== csn-5 (COP9 signalosome complex subunit 5), Neurospora crassa ==

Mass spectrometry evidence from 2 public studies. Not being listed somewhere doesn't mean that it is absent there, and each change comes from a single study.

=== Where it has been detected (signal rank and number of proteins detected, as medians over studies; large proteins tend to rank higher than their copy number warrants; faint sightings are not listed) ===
• conidia: #1400 of 3600 (1 study)
• cultured cells: #1700 of 3600 (1 study)
• mycelium: #2000 of 3600 (1 study)